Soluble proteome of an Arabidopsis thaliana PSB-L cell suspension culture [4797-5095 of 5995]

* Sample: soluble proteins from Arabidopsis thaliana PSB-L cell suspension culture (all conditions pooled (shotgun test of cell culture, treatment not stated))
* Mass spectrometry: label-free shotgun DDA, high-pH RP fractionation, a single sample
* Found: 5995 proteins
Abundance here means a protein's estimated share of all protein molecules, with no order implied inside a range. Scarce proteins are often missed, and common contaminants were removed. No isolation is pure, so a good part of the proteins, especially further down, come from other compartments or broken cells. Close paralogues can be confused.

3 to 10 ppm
* 4CLL2, 4-coumarate--CoA ligase-like 2	annotated in: peroxisome
* ABD1, Transducin/WD40 repeat-like superfamily protein
* ALPHA-ADR, AP-2 complex subunit alpha-1	annotated in: membrane and coated pit
* AP22.35, CLK4-associating serine/arginine-rich protein
* AP22.38, G-protein coupled receptor
* APY1, Apyrase 1	annotated in: Golgi and membrane
* ARF5, Auxin response factor 5	annotated in: nucleus
* ARP3, Actin-related protein 3	annotated in: cytoplasm and cytoskeleton
* ARPC2A, Actin-related protein 2/3 complex subunit 2A	annotated in: cytoplasm and cytoskeleton
* ASAP1, Actin protein 2/3 complex subunit-like protein
* ASHH1, Histone-lysine N-methyltransferase ASHH1	annotated in: nucleus and chromosome
* ASK10, Shaggy-related protein kinase kappa
* ASK7, Shaggy-related protein kinase eta	annotated in: cytoplasm and cell cortex
* At1g01350/At5g06420, Zinc finger CCCH domain-containing protein 1
* At1g04200, Dymeclin
* At1g06760/At2g30620, Histone H1.1	annotated in: nucleus and chromosome
* At1g09480, F14J9.14 protein
* At1g12160, Flavin-containing monooxygenase FMO GS-OX-like 1
* At1g28580, GDSL esterase/lipase At1g28580	annotated in: secreted
* At1g29470, Probable methyltransferase PMT24	annotated in: Golgi
* At1g33270, Patatin
* At1g35340, ATP-dependent protease La (LON) domain protein
* At1g50140, P-loop containing nucleoside triphosphate hydrolases superfamily protein
* At1g51540, At1g51540
* At1g51550, F-box/kelch-repeat protein At1g51550
* At1g51965, Pentatricopeptide repeat-containing protein At1g51965, mitochondrial	annotated in: mitochondrion
* At1g55840, Sec14p-like phosphatidylinositol transfer family protein
* At1g58050, DExH-box ATP-dependent RNA helicase DExH4, chloroplastic	annotated in: plastid and chloroplast
* At1g62670, Pentatricopeptide repeat-containing protein At1g62670, mitochondrial	annotated in: mitochondrion
* At1g71210, Pentatricopeptide repeat-containing protein At1g71210, mitochondrial	annotated in: mitochondrion
* At1g72090, Threonylcarbamoyladenosine tRNA methylthiotransferase
* At1g72410, COP1-interacting protein-like protein
* At1g78550, 2-oxoglutarate (2OG) and Fe(II)-dependent oxygenase superfamily protein
* At1g79080, Pentatricopeptide repeat-containing protein At1g79080, chloroplastic	annotated in: plastid and chloroplast
* At2g01810, PHD finger protein At2g01810	annotated in: nucleus
* At2g02150, Putative pentatricopeptide repeat-containing protein At2g02150
* At2g02240, F-box protein At2g02240
* At2g02570, Nucleic acid binding/RNA binding protein
* At2g21590, Probable glucose-1-phosphate adenylyltransferase large subunit, chloroplastic	annotated in: plastid and chloroplast
* At2g24580, Probable sarcosine oxidase
* At2g25670, Expressed protein
* At2g26340, DUF7880 domain-containing protein
* At2g26920, At2g26920
* At2g29210, Splicing factor PWI domain-containing protein
* At2g29320, Tropinone reductase homolog At2g29320
* At2g30720, At2g30720
* At2g34300, Probable methyltransferase PMT25	annotated in: Golgi
* At2g35430, Zinc finger CCCH domain-containing protein 28
* At2g36290, Alpha/beta-Hydrolases superfamily protein
* At2g36410, Transcriptional activator (DUF662)
* At2g39280, Ypt/Rab-GAP domain of gyp1p superfamily protein
* At2g39750, Probable methyltransferase PMT11	annotated in: Golgi
* At2g41020, Polyglutamine-binding protein 1
* At2g41250, Haloacid dehalogenase-like hydrolase (HAD) superfamily protein
* At2g42650, Ribosomal protein L1p/L10e family
* At2g46560, Transducin family protein / WD-40 repeat family protein
* At3g01920, Threonylcarbamoyl-AMP synthase
* At3g04470, Ankyrin repeat family protein
* At3g06040, Ribosomal protein L12/ ATP-dependent Clp protease adaptor protein ClpS family protein
* At3g20170, ARM repeat superfamily protein
* At3g25440, Uncharacterized CRM domain-containing protein At3g25440, chloroplastic	annotated in: plastid and chloroplast
* At3g26115, D-cysteine desulfhydrase 2, mitochondrial	annotated in: mitochondrion
* At3g27700, Zinc finger CCCH domain-containing protein 41
* At3g29010, Biotin/lipoate A/B protein ligase family
* At3g49640, Aldolase-type TIM barrel family protein
* At3g52120, SURP and G-patch domain-containing protein 1-like protein	annotated in: nucleus
* At3g52260, RNA pseudouridine synthase 5
* At3g54290, At3g54290
* At3g57570, ARM repeat superfamily protein
* At3g58600, Adaptin ear-binding coat-associated protein 1 NECAP-1
* At4g01000, At4g01000
* At4g01590, DNA-directed RNA polymerase III subunit
* At4g04790, Pentatricopeptide repeat-containing protein At4g04790, mitochondrial	annotated in: mitochondrion
* At4g09150, T-complex protein 11
* At4g09420, Disease resistance protein (TIR-NBS class)
* At4g11270, Transducin/WD40 repeat-like superfamily protein
* At4g16580, Probable protein phosphatase 2C 55
* At4g19610, Nucleotide/nucleic acid binding protein
* At4g20830, Berberine bridge enzyme-like 19	annotated in: secreted and cell wall
* At4g25290, DNA photolyase
* At4g28706, At4g29227
* At4g29400, Oxidoreductase/transition metal ion-binding protein (DUF3531)
* At4g30150, Urb2/Npa2 family protein
* At4g36210, Transmembrane/coiled-coil protein (DUF726)
* At5g03560, Tetratricopeptide repeat (TPR)-like superfamily protein
* At5g08270, C5orf35
* At5g11960, Probable magnesium transporter NIPA9	annotated in: cell membrane and early endosome
* At5g14450, GDSL esterase/lipase At5g14450	annotated in: secreted
* At5g19300, At5g19300
* At5g20190, Tetratricopeptide repeat (TPR)-like superfamily protein
* At5g22140, FAD/NAD(P)-binding oxidoreductase family protein
* At5g27410, D-aminoacid aminotransferase-like PLP-dependent enzymes superfamily protein
* At5g37350, Serine/threonine-protein kinase RIO1
* At5g42570, Endoplasmic reticulum transmembrane protein
* At5g45020, AT5g45020/K21C13_21
* At5g51130, Probable RNA methyltransferase At5g51130
* At5g53970, Probable aminotransferase TAT2
* At5g61990, Pentatricopeptide repeat-containing protein At5g61990, mitochondrial	annotated in: mitochondrion
* At5g63260, Zinc finger CCCH domain-containing protein 67	annotated in: nucleus
* At5g65840, Thioredoxin superfamily protein
* ATG1A, Serine/threonine-protein kinase ATG1a	annotated in: cytoplasmic vesicle and autophagosome
* ATHB-9, Homeobox-leucine zipper protein ATHB-9	annotated in: nucleus
* ATMAP4K, non-specific serine/threonine protein kinase
* ATR1, NADPH--cytochrome P450 reductase 1	annotated in: endoplasmic reticulum
* ATS3A, Embryo-specific protein ATS3A	annotated in: secreted
* BEH4, BES1/BZR1 homolog protein 4
* BHLH140, Transcription factor bHLH140	annotated in: nucleus
* BHLH96, Transcription factor bHLH96	annotated in: nucleus
* BIG1, Brefeldin A-inhibited guanine nucleotide-exchange protein 1	annotated in: cytoplasm and cytosol
* BPM6, BTB/POZ and MATH domain-containing protein 6	annotated in: nucleus and cytoplasm
* BRF1, Cyclin/Brf1-like TBP-binding protein
* BSK6, Serine/threonine-protein kinase BSK6	annotated in: cell membrane
* CALS12, Callose synthase 12	annotated in: cell membrane
* CALS9, Callose synthase 9	annotated in: cell membrane
* CAP-D2, Condensin-1 complex subunit CAP-D2	annotated in: chromosome and nucleus
* CASP, Protein CASP	annotated in: Golgi
* CDKB2-2, Cyclin-dependent kinase B2-2
* CDKG2, cyclin-dependent kinase
* CFM3B, CRM-domain containing factor CFM3B, chloroplastic	annotated in: plastid and chloroplast
* CHI2, Chalcone--flavanone isomerase 2
* CKL5, Casein kinase 1-like protein 5	annotated in: cytoplasm
* CLF, Histone-lysine N-methyltransferase CLF	annotated in: nucleus
* CNX2, GTP 3',8-cyclase, mitochondrial	annotated in: mitochondrion
* CNX3, Cyclic pyranopterin monophosphate synthase, mitochondrial	annotated in: mitochondrion
* CP2, 2-oxoglutarate and iron-dependent oxygenase domain-containing protein CP2	annotated in: nucleus and nucleoplasm
* CPK12, Calcium-dependent protein kinase 12
* CRY1, Cryptochrome-1	annotated in: cytoplasm and nucleus
* CSK, Chloroplast sensor kinase, chloroplastic	annotated in: plastid and chloroplast
* CSP41B, Chloroplast stem-loop binding protein of 41 kDa b, chloroplastic	annotated in: plastid and chloroplast
* CSU2, Protein COP1 SUPPRESSOR 2	annotated in: nucleus
* CTL1, Chitinase-like protein 1	annotated in: secreted
* CTR1, Serine/threonine-protein kinase CTR1
* CYP23, Peptidyl-prolyl cis-trans isomerase CYP23	annotated in: endoplasmic reticulum
* CYP57, Peptidyl-prolyl cis-trans isomerase CYP57	annotated in: nucleus and cytoplasm
* CYP65, Peptidyl-prolyl cis-trans isomerase CYP65	annotated in: nucleus
* CYP72A7, Cytochrome P450
* DDL, FHA domain-containing protein DDL	annotated in: nucleus
* DEX1, Protein DEFECTIVE IN EXINE FORMATION 1	annotated in: cell membrane
* DJA7, Molecular chaperone Hsp40/DnaJ family protein
* DMT1, DNA (cytosine-5)-methyltransferase 1	annotated in: nucleus
* DNK, At1g72040
* DRT111, DNA-damage-repair/toleration protein 111	annotated in: nucleus
* DYRKP-1, AT3g17750/MIG5_4
* ECHIA, Probable enoyl-CoA hydratase 1, peroxisomal	annotated in: peroxisome
* EHD1, EH domain-containing protein 1	annotated in: endosome membrane and cell membrane
* ELT4, Esterase/lipase/thioesterase family protein
* EML4, Protein EMSY-LIKE 4	annotated in: nucleus
* EREX, PX domain-containing protein EREX	annotated in: cytoplasm and cytosol
* EX1, Protein EXECUTER 1, chloroplastic	annotated in: plastid and chloroplast
* EX2, Protein EXECUTER 2, chloroplastic	annotated in: plastid and chloroplast
* EXO70B1, Exocyst complex component EXO70B1	annotated in: cytoplasmic vesicle and phagosome
* EXO70C1, Exocyst complex component EXO70C1	annotated in: cytoplasm
* EXO84C, Exocyst complex component EXO84C
* FACE1, CAAX prenyl protease 1 homolog	annotated in: endoplasmic reticulum
* FBL22, Putative F-box/LRR-repeat protein 22
* FER, Receptor-like protein kinase FERONIA	annotated in: cell membrane
* FGT1, Protein FORGETTER 1	annotated in: nucleus
* FKBP20-2, Peptidyl-prolyl cis-trans isomerase FKBP20-2, chloroplastic	annotated in: plastid and chloroplast
* FLA2, Fasciclin-like arabinogalactan protein 2	annotated in: cell membrane
* FLA4, Fasciclin-like arabinogalactan protein 4	annotated in: cell membrane
* FLXL1, Protein FLX-like 1
* FPGS2, Folylpolyglutamate synthase	annotated in: mitochondrion
* FTIP4/FTIP3, FT-interacting protein 4	annotated in: endoplasmic reticulum and cytoplasm
* FTSH10, ATP-dependent zinc metalloprotease FTSH 10, mitochondrial	annotated in: mitochondrion
* FUT1, Galactoside 2-alpha-L-fucosyltransferase	annotated in: Golgi
* GAD2, Glutamate decarboxylase 2
* GBSS1, Granule-bound starch synthase 1, chloroplastic/amyloplastic	annotated in: plastid and chloroplast
* GI, Protein GIGANTEA	annotated in: nucleus and cytoplasm
* GK-2, Guanylate kinase 2
* GLO3, Peroxisomal (S)-2-hydroxyacid oxidase GLO3	annotated in: peroxisome
* GMII, Alpha-mannosidase 2	annotated in: Golgi
* GRF11, 14-3-3-like protein GF14 omicron	annotated in: nucleus and cytoplasm
* GRV2, DnaJ homolog subfamily C GRV2	annotated in: endosome membrane
* GYRBC, DNA gyrase subunit B, chloroplastic	annotated in: plastid and chloroplast
* HAM1, Histone acetyltransferase of the MYST family 1	annotated in: nucleus
* HDA15, Histone deacetylase 15	annotated in: nucleus and cytoplasm
* HESO1, Protein HESO1	annotated in: cytoplasm and p-body
* HIPL1, HIPL1 protein	annotated in: cell membrane
* HUB2, E3 ubiquitin-protein ligase BRE1-like 2	annotated in: nucleus
* ICMEL1, Probable isoprenylcysteine alpha-carbonyl methylesterase ICMEL1	annotated in: endoplasmic reticulum and Golgi
* IMK2, Probably inactive leucine-rich repeat receptor-like protein kinase IMK2	annotated in: cell membrane
* IPT2, tRNA dimethylallyltransferase 2	annotated in: cytoplasm
* JAL17, Jacalin-related lectin 17
* KEA2, K(+) efflux antiporter 2, chloroplastic	annotated in: plastid and chloroplast
* KIN14M, Kinesin-like protein KIN-14M	annotated in: cytoplasm and cytoskeleton
* KPHMT2, 3-methyl-2-oxobutanoate hydroxymethyltransferase 2, mitochondrial	annotated in: mitochondrion
* LLR1, Di-glucose binding protein with Leucine-rich repeat domain-containing protein
* LON2, Lon protease homolog 2, peroxisomal	annotated in: peroxisome
* LPEAT1, Lysophospholipid acyltransferase LPEAT1	annotated in: endoplasmic reticulum
* LPR2, Multicopper oxidase LPR2	annotated in: endoplasmic reticulum
* LRS1, AT3g05090/T12H1_5
* LSM4, Sm-like protein LSM4	annotated in: cytoplasm and nucleus
* MAG5, Protein transport protein SEC16A homolog	annotated in: Golgi and endoplasmic reticulum
* MAGL16, Alpha/beta-Hydrolases superfamily protein
* MCL19.3, CRN (Crooked neck) protein
* MED26C, Probable mediator of RNA polymerase II transcription subunit 26c	annotated in: nucleus
* MEI1, Transcription coactivator
* MHK10.17, Alpha/beta-Hydrolases superfamily protein
* MIP3, Sec1 family domain-containing protein MIP3	annotated in: endoplasmic reticulum
* MJM18.3, 2-oxoglutarate (2OG) and Fe(II)-dependent oxygenase superfamily protein
* MKD15.6, C5orf35
* ML4, Protein MEI2-like 4
* MMG4.12, Eukaryotic aspartyl protease family protein
* MNU2, Emb|CAB71880.1
* MPF21.12, At5g50110
* MQD19.5, rRNA-processing protein EFG1
* MRA19.19, Transducin/WD40 repeat-like superfamily protein
* NAIP2, At1g16520
* NCER1, Neutral ceramidase 1	annotated in: secreted and endoplasmic reticulum
* NDP1, At5g02130
* NERD1, FG-GAP repeat-containing protein
* NF-YC11, At3g12480/MQC3.32
* NMAT2, Nuclear intron maturase 2, mitochondrial	annotated in: mitochondrion
* NPC1, Non-specific phospholipase C1	annotated in: secreted
* NPY5, Phototropic-responsive NPH3 family protein NPY5	annotated in: cell membrane and cytoplasm
* NUDT14, Nudix hydrolase 14, chloroplastic	annotated in: plastid and chloroplast
* OCT1, Mitochondrial intermediate peptidase, mitochondrial	annotated in: mitochondrion
* OM64, Outer envelope protein 64, mitochondrial	annotated in: mitochondrion
* OMA1, Mitochondrial metalloendopeptidase OMA1	annotated in: mitochondrion
* OPR2, 12-oxophytodienoate reductase 2	annotated in: cytoplasm
* OSCA1.8, Hyperosmolality-gated Ca2+ permeable channel 1.8	annotated in: Golgi and cell membrane
* OXA1L, Mitochondrial inner membrane protein OXA1-like	annotated in: mitochondrion
* P4H7, Probable prolyl 4-hydroxylase 7	annotated in: endoplasmic reticulum
* PAE12, Pectin acetylesterase 12	annotated in: secreted and cell wall
* PARG2, Probable poly(ADP-ribose) glycohydrolase 2
* PARN, Poly(A)-specific ribonuclease PARN	annotated in: nucleus and cytoplasm
* PCH1, Protein PHOTOPERIODIC CONTROL OF HYPOCOTYL 1	annotated in: nucleus
* PCH2, Pachytene checkpoint protein 2 homolog	annotated in: chromosome
* PCMP-E10, Pentatricopeptide repeat-containing protein At1g62260, mitochondrial	annotated in: mitochondrion
* PCMP-E102, Pentatricopeptide repeat-containing protein At5g42450, mitochondrial	annotated in: mitochondrion
* PCMP-E31, Pentatricopeptide repeat-containing protein At3g14730
* PCMP-H5, Pentatricopeptide repeat-containing protein At4g37170
* PCMP-H63, Pentatricopeptide repeat-containing protein At4g32450, mitochondrial	annotated in: mitochondrion
* PDE318, P-loop containing nucleoside triphosphate hydrolases superfamily protein
* PDV2, Plastid division protein PDV2	annotated in: plastid and chloroplast
* PGDH3, D-3-phosphoglycerate dehydrogenase 3, chloroplastic	annotated in: plastid and chloroplast
* PLC2, Phosphoinositide phospholipase C 2	annotated in: cell membrane
* PLDZETA1, Phospholipase D zeta 1	annotated in: cytoplasmic vesicle
* PPR40, Putative pentatricopeptide repeat-containing protein At3g16890, mitochondrial	annotated in: mitochondrion
* PREP2, Presequence protease 2, chloroplastic/mitochondrial	annotated in: plastid and chloroplast
* PRMT6, Probable protein arginine N-methyltransferase 6
* PRORP3, Proteinaceous RNase P 3	annotated in: nucleus
* PTAC14, Protein PLASTID TRANSCRIPTIONALLY ACTIVE 14	annotated in: plastid and chloroplast
* PTI13, PTI1-like tyrosine-protein kinase 3	annotated in: cell membrane
* PUB14, U-box domain-containing protein 14
* RABG3D, Ras-related protein RABG3d	annotated in: cell membrane
* RAD5A, DNA repair protein RAD5A	annotated in: nucleus
* RDR2, RNA-dependent RNA polymerase 2	annotated in: nucleus and nucleoplasm
* RER1, Protein RETICULATA-RELATED 1, chloroplastic	annotated in: plastid and chloroplast
* RER1B/RER1A, Protein RER1B	annotated in: membrane
* RGTA2, Geranylgeranyl transferase type-2 subunit alpha 2
* RH18, DEAD-box ATP-dependent RNA helicase 18
* RH47, DEAD-box ATP-dependent RNA helicase 47, mitochondrial	annotated in: mitochondrion
* RHD3, Protein ROOT HAIR DEFECTIVE 3	annotated in: endoplasmic reticulum and Golgi
* RHON1, Rho-N domain-containing protein 1, chloroplastic	annotated in: plastid and chloroplast
* RIBF2, FAD synthetase 2, chloroplastic	annotated in: plastid and chloroplast
* RPL7D, Large ribosomal subunit protein uL30w
* RPP3A, Large ribosomal subunit protein P3z
* RPS10, Small ribosomal subunit protein uS10m	annotated in: mitochondrion
* RPS13, Small ribosomal subunit protein uS13c	annotated in: plastid and chloroplast
* RRP45A, Exosome complex component RRP45A	annotated in: cytoplasm and nucleus
* RUG1, Putative UVB-resistance protein UVR8
* RZ1B, Glycine-rich RNA-binding protein RZ1B	annotated in: nucleus
* SDP6, Glycerol-3-phosphate dehydrogenase SDP6, mitochondrial	annotated in: mitochondrion
* SIK1, Serine/threonine-protein kinase 1	annotated in: cell membrane and nucleus
* SIZ1, E3 SUMO-protein ligase SIZ1	annotated in: nucleus
* SNL3, Paired amphipathic helix protein Sin3-like 3	annotated in: nucleus
* SPP3A, Probable sucrose-phosphatase 3a
* SRK2E/SRK2J, Serine/threonine-protein kinase SRK2E	annotated in: nucleus
* SRPK4, non-specific serine/threonine protein kinase
* SUA, SUPPRESSOR OF ABI3-5	annotated in: nucleus
* SWAP70, At2g30880/F7F1.9
* SYP61, Syntaxin-61	annotated in: Golgi and prevacuolar compartment membrane
* SYT5, Synaptotagmin-5	annotated in: membrane
* T17H3.11, At1g27620
* T31B5_130, Uncharacterized protein At5g13310
* TAF6, Transcription initiation factor TFIID subunit 6	annotated in: nucleus
* TANG1, Symplekin
* TASH3, SH3 domain-containing protein
* TIO, Serine/threonine-protein kinase TIO	annotated in: cytoplasm and cytoskeleton
* TK1A, Thymidine kinase a	annotated in: cytoplasm
* TPLATE, Protein TPLATE	annotated in: cytoplasm and cytoskeleton
* TRR14, At4g10300
* TRX9, Thioredoxin H9	annotated in: cell membrane
* TRZ1, tRNase Z TRZ1	annotated in: cytoplasm
* UBA2B, UBP1-associated protein 2B	annotated in: nucleus
* UBP10, Ubiquitin carboxyl-terminal hydrolase 10
* WAP, WPP domain-associated protein	annotated in: Golgi and cytoplasm
* WCRKC2, Thioredoxin-like 3-2, chloroplastic	annotated in: plastid and chloroplast
* WHY1, Single-stranded DNA-binding protein WHY1, chloroplastic	annotated in: plastid and chloroplast
* WNK6/WNK7, Probable serine/threonine-protein kinase WNK6
* XXT1, Xyloglucan 6-xylosyltransferase 1	annotated in: Golgi

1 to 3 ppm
* At1g29980, DUF642 domain-containing protein
* At2g21640, Marker for oxidative stress response protein
* At3g55140, Pectate lyase
* EMB2745, Pentatricopeptide repeat-containing protein At5g39710
* PVA43, Vesicle-associated protein 4-3
* SCC3, Sister-chromatid cohesion protein 3
* TPR16, Heat shock protein DnaJ with tetratricopeptide repeat-containing protein